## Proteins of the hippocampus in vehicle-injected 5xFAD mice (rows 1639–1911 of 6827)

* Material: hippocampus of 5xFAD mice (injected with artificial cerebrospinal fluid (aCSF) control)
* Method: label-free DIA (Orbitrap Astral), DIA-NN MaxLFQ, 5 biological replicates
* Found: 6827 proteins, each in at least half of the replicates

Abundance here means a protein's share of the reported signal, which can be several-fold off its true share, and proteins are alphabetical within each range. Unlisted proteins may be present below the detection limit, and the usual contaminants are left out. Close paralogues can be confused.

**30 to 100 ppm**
Gene	Name
Abce1	ATP-binding cassette sub-family E member 1
Abhd12	Lysophosphatidylserine lipase ABHD12
Abhd4	(Lyso)-N-acylphosphatidylethanolamine lipase
Abhd6	Monoacylglycerol lipase ABHD6
Acad10	Acyl-CoA dehydrogenase family member 10
Acad8	Isobutyryl-CoA dehydrogenase, mitochondrial
Ace	Angiotensin-converting enzyme
Ache	Acetylcholinesterase
Acsl4	Long-chain-fatty-acid--CoA ligase 4
Adam23	Disintegrin and metalloproteinase domain-containing protein 23
Adcy9	Adenylate cyclase type 9
Adgrb1	Adhesion G protein-coupled receptor B1
Adgrl1	Adhesion G protein-coupled receptor L1
Adissp	Adipose-secreted signaling protein
Agt	Angiotensinogen
Ahnak2	AHNAK nucleoprotein 2
Aida	Axin interactor, dorsalization-associated protein
Aimp1	Aminoacyl tRNA synthase complex-interacting multifunctional protein 1
Alg2	Alpha-1,3/1,6-mannosyltransferase ALG2
Amer2	APC membrane recruitment protein 2
Ankmy2	Ankyrin repeat and MYND domain-containing protein 2
Anp32a	Acidic leucine-rich nuclear phosphoprotein 32 family member A
Ap1g1	AP-1 complex subunit gamma-1
Apeh	Acylamino-acid-releasing enzyme
Apoa4	Apolipoprotein A-IV
Apool	MICOS complex subunit Mic27
Arl15	ADP-ribosylation factor-like protein 15
Armt1	Damage-control phosphatase ARMT1
Atad3a	ATPase family AAA domain-containing protein 3A
Atg3	Ubiquitin-like-conjugating enzyme ATG3
Atp5f1e	ATP synthase F(1) complex subunit epsilon, mitochondrial
Atp8a1	Phospholipid-transporting ATPase IA
Baiap2	BAR/IMD domain-containing adapter protein 2
Bin2	Bridging integrator 2
Brsk1	Serine/threonine-protein kinase BRSK1
Bzw2	eIF5-mimic protein 1
C4b	Complement C4-B
Cacna2d1	Voltage-dependent calcium channel subunit alpha-2/delta-1
Cars1	Cysteine--tRNA ligase, cytoplasmic
Cbx3	Chromobox protein homolog 3
Ccdc43	Coiled-coil domain-containing protein 43
Ccs	Copper chaperone for superoxide dismutase
Cd9	CD9 antigen
Cd99l2	CD99 antigen-like protein 2
Cdc23	Cell division cycle protein 23 homolog
Celf1	CUGBP Elav-like family member 1
Chat	Choline O-acetyltransferase
Chchd6	MICOS complex subunit Mic25
Chga	Chromogranin-A
Chkb	Choline/ethanolamine kinase
Chmp5	Charged multivesicular body protein 5
Clasp1	CLIP-associating protein 1
Clint1	Clathrin interactor 1
Clpp	ATP-dependent Clp protease proteolytic subunit, mitochondrial
Clstn1	Calsyntenin-1
Cmas	N-acylneuraminate cytidylyltransferase
Cmbl	Carboxymethylenebutenolidase homolog
Cntn2	Contactin-2
Comt	Catechol O-methyltransferase
Comtd1	Catechol O-methyltransferase domain-containing protein 1
Copg2	Coatomer subunit gamma-2
Cops3	COP9 signalosome complex subunit 3
Cops5	COP9 signalosome complex subunit 5
Csad	Cysteine sulfinic acid decarboxylase
Csnk1g3	Casein kinase I isoform gamma-3
Cul1	Cullin-1
Cutc	Copper homeostasis protein cutC homolog
Cyb5a	Cytochrome b5
Cyfip1	Cytoplasmic FMR1-interacting protein 1
Cyp20a1	Cytochrome P450 20A1
Cyp27a1	Sterol 26-hydroxylase, mitochondrial
Cyp2d22	Cytochrome P450
Dab2	Disabled homolog 2
Dad1	Dolichyl-diphosphooligosaccharide--protein glycosyltransferase subunit DAD1
Dcps	m7GpppX diphosphatase
Dhodh	Dihydroorotate dehydrogenase (quinone), mitochondrial
Dmtn	Dematin
Dnal1	Dynein axonemal light chain 1
Dync1i2	Cytoplasmic dynein 1 intermediate chain 2
Dynll2	Dynein light chain 2, cytoplasmic
Ece2/Eef1akmt4-Ece2	Endothelin-converting enzyme 2
Ecpas	Proteasome adapter and scaffold protein ECM29
Ei24	Etoposide-induced protein 2.4
Eif2b4	Translation initiation factor eIF2B subunit delta
Eif3f	Eukaryotic translation initiation factor 3 subunit F
Eif3k	Eukaryotic translation initiation factor 3 subunit K
Eif4a1	Eukaryotic initiation factor 4A-I
Eif4ebp2	Eukaryotic translation initiation factor 4E-binding protein 2
Eipr1	EARP and GARP complex-interacting protein 1
Elac1	Zinc phosphodiesterase ELAC protein 1
Epha4	Ephrin type-A receptor 4
Epm2aip1	EPM2A-interacting protein 1
Eri3	ERI1 exoribonuclease 3
Ero1a	ERO1-like protein alpha
Ewsr1	RNA-binding protein EWS
Exoc8	Exocyst complex component 8
Extl2	Exostosin-like 2
Ezr	Ezrin
Fcgr2	Low affinity immunoglobulin gamma Fc region receptor II
Fech	Ferrochelatase, mitochondrial
Gabrb3	Gamma-aminobutyric acid receptor subunit beta-3
Gamt	Guanidinoacetate N-methyltransferase
Gcn1	Stalled ribosome sensor GCN1
Glb1	Beta-galactosidase
Glrx5	Glutaredoxin-related protein 5, mitochondrial
Gmds	GDP-mannose 4,6 dehydratase
Gnb2	Guanine nucleotide-binding protein G(I)/G(S)/G(T) subunit beta-2
Golga7	Golgin subfamily A member 7
Gpr158	Metabotropic glycine receptor
Gprin3	G protein-regulated inducer of neurite outgrowth 3
Grcc10	Protein C10
Grm3	Metabotropic glutamate receptor 3
Guk1	Guanylate kinase
Hlcs	Biotin--protein ligase
Hnrnpk	Heterogeneous nuclear ribonucleoprotein K
Hscb	Iron-sulfur cluster co-chaperone protein HscB
Hspa13	Heat shock 70 kDa protein 13
Htt	Huntingtin
Iba57	Iron-sulfur cluster assembly factor IBA57, mitochondrial
Icam1	Intercellular adhesion molecule 1
Ighg1	Ig gamma-1 chain C region secreted form
Ighm	Immunoglobulin heavy constant mu
Ipo9	Importin-9
Isca1	Iron-sulfur cluster assembly 1 homolog, mitochondrial
Itgav	Integrin alpha-V
Itgb1	Integrin beta-1
Itpk1	Inositol-tetrakisphosphate 1-kinase
Jchain	Immunoglobulin J chain
Kbtbd11	Kelch repeat and BTB domain-containing protein 11
Kng1	Kininogen-1
L2hgdh	L-2-hydroxyglutarate dehydrogenase, mitochondrial
Lag3	Lymphocyte activation gene 3 protein
Lrfn5	Leucine-rich repeat and fibronectin type-III domain-containing protein 5
Lrrc40	Leucine-rich repeat-containing protein 40
Lsamp	Limbic system-associated membrane protein
Lsm4	U6 snRNA-associated Sm-like protein LSm4
Lypla2	Acyl-protein thioesterase 2
M6pr	Cation-dependent mannose-6-phosphate receptor
Madd	MAP kinase-activating death domain protein
Map3k19	Mitogen-activated protein kinase kinase kinase 19
Map7d2	MAP7 domain-containing protein 2
Mcu	Calcium uniporter protein, mitochondrial
Memo1	Protein MEMO1
Mfsd6	Major facilitator superfamily domain-containing protein 6
Mgarp	Protein MGARP
Mmut	Methylmalonyl-CoA mutase, mitochondrial
Mob2	MOB kinase activator 2
Mocs2	Molybdopterin synthase sulfur carrier subunit
Mtdh	Protein LYRIC
Mtx1	Metaxin-1
Myl12b	Myosin regulatory light chain 12B
Naa50	N-alpha-acetyltransferase 50
Nans	N-acetylneuraminate-9-phosphate synthase
Nap1l4	Nucleosome assembly protein 1-like 4
Nars1	Asparagine--tRNA ligase, cytoplasmic
Ncapd2	Condensin complex subunit 1
Ndufb9	NADH dehydrogenase [ubiquinone] 1 beta subcomplex subunit 9
Ndufv3	NADH:ubiquinone oxidoreductase core subunit V3
Nenf	Neudesin
Niban2	Protein Niban 2
Nif3l1	NIF3-like protein 1
Nlgn3	Neuroligin-3
Npm1	Nucleophosmin
Nqo1	NAD(P)H dehydrogenase [quinone] 1
Nrbp2	Nuclear receptor-binding protein 2
Nt5c3a	Cytosolic 5'-nucleotidase 3A
Ntrk2	BDNF/NT-3 growth factors receptor
Nudt9	ADP-ribose pyrophosphatase, mitochondrial
Numb	Protein numb homolog
Ogdh	2-oxoglutarate dehydrogenase complex component E1
Ostf1	Osteoclast-stimulating factor 1
Oxsr1	Serine/threonine-protein kinase OSR1
Pcyt1a	Choline-phosphate cytidylyltransferase A
Pdk1	[Pyruvate dehydrogenase (acetyl-transferring)] kinase isozyme 1, mitochondrial
Pdk3	[Pyruvate dehydrogenase (acetyl-transferring)] kinase isozyme 3, mitochondrial
Pdxdc1	Pyridoxal-dependent decarboxylase domain-containing protein 1
Penk	Proenkephalin-A
Pgm3	Phosphoacetylglucosamine mutase
Pin4	Peptidyl-prolyl cis-trans isomerase NIMA-interacting 4
Pip4k2a	Phosphatidylinositol 5-phosphate 4-kinase type-2 alpha
Pir	Pirin
Plaa	Phospholipase A-2-activating protein
Plce1	1-phosphatidylinositol 4,5-bisphosphate phosphodiesterase epsilon-1
Plscr3	Phospholipid scramblase 3
Plxnb2	Plexin-B2
Pnp	Purine nucleoside phosphorylase
Ppil1	Peptidyl-prolyl cis-trans isomerase-like 1
Ppp1r14c	Protein phosphatase 1 regulatory subunit 14C
Ppp2r2a	Serine/threonine-protein phosphatase 2A 55 kDa regulatory subunit B alpha isoform
Ppp2r5c	Serine/threonine-protein phosphatase 2A 56 kDa regulatory subunit gamma isoform
Ppp6c	Serine/threonine-protein phosphatase 6 catalytic subunit
Prkar1a	cAMP-dependent protein kinase type I-alpha regulatory subunit
Prnp	Major prion protein
Prr36	Proline rich 36
Prrt3	Proline-rich transmembrane protein 3
Psmc6	26S proteasome regulatory subunit 10B
Ptbp1	Polypyrimidine tract-binding protein 1
Ptp4a2	Protein tyrosine phosphatase type IVA 2
Ptprc	Receptor-type tyrosine-protein phosphatase C
Ptprd	Receptor-type tyrosine-protein phosphatase delta
Ptprz1	Receptor-type tyrosine-protein phosphatase zeta
Rab24	Ras-related protein Rab-24
Rab3gap1	Rab3 GTPase-activating protein catalytic subunit
Ranbp3	Ran-binding protein 3
Rdh5	Retinol dehydrogenase 5
Relch	RAB11-binding protein RELCH
Rexo2	Oligoribonuclease, mitochondrial
Rgs6	Regulator of G-protein signaling 6
Rlig1	RNA ligase 1
Rpl12	Large ribosomal subunit protein uL11
Rps10	Small ribosomal subunit protein eS10
Rrbp1	Ribosome-binding protein 1
S1pr1	Sphingosine 1-phosphate receptor 1
Sarm1	NAD(+) hydrolase SARM1
Scn3b	Sodium channel regulatory subunit beta-3
Sec24c	SEC24 homolog C, COPII coat complex component
Selenom	Selenoprotein M
Sema4a	Semaphorin-4A
Sema4b	Semaphorin-4B
Serpina1c	Alpha-1-antitrypsin 1-3
Serpina3k	Serine protease inhibitor A3K
Serpini1	Neuroserpin
Set	Protein SET
Sh3gl1	Endophilin-A2
Sh3gl3	Endophilin-A3
Skt	Sickle tail protein
Slc22a23	Solute carrier family 22 member 23
Slc24a4	Sodium/potassium/calcium exchanger 4
Slc25a25	Mitochondrial adenyl nucleotide antiporter SLC25A25
Slc25a46	Mitochondrial outer membrane protein SLC25A46
Slc6a1	Sodium- and chloride-dependent GABA transporter 1
Slc6a2	Sodium-dependent noradrenaline transporter
Slc7a14	Solute carrier family 7 member 14
Smpdl3b	Acid sphingomyelinase-like phosphodiesterase 3b
Snap47	Synaptosomal-associated protein 47
Snrpc	U1 small nuclear ribonucleoprotein C
Snx6	Sorting nexin-6
Spag7	Sperm-associated antigen 7
Stat1	Signal transducer and activator of transcription 1
Stx4	Syntaxin-4
Suox	Sulfite oxidase, mitochondrial
Syap1	Synapse-associated protein 1
Tbc1d24	TBC1 domain family member 24
Tbcc	Tubulin-specific chaperone C
Tm9sf3	Transmembrane 9 superfamily member 3
Tmed7	Transmembrane p24 trafficking protein 7
Tmem11	Transmembrane protein 11, mitochondrial
Tmem126a	Transmembrane protein 126A
Tmem163	Transmembrane protein 163
Tmem19	Transmembrane protein 19
Tnr	Tenascin-R
Tollip	Toll-interacting protein
Tomm40l	Mitochondrial import receptor subunit TOM40B
Trim2	Tripartite motif-containing protein 2
Tsc22d2	TSC22 domain family protein 2
Tsg101	Tumor susceptibility gene 101 protein
Tstd3	Thiosulfate sulfurtransferase/rhodanese-like domain-containing protein 3
Txndc17	Thioredoxin domain-containing protein 17
Uap1	UDP-N-acetylhexosamine pyrophosphorylase
Uba6	Ubiquitin-like modifier-activating enzyme 6
Ublcp1	Ubiquitin-like domain-containing CTD phosphatase 1
Ubxn1	UBX domain-containing protein 1
Uchl5	Ubiquitin carboxyl-terminal hydrolase isozyme L5
Usp24	Ubiquitin carboxyl-terminal hydrolase 24
Usp9x	Ubiquitin carboxyl-terminal hydrolase 9X
Vamp7	Vesicle-associated membrane protein 7
Vps26b	Vacuolar protein sorting-associated protein 26B
Vps4a	Vacuolar protein sorting-associated protein 4A
Wdr44	WD repeat-containing protein 44
Wipf1	WAS/WASL-interacting protein family member 1
Xirp2	Xin actin-binding repeat-containing protein 2
Zc2hc1a	Zinc finger C2HC domain-containing protein 1A
Znf207	BUB3-interacting and GLEBS motif-containing protein ZNF207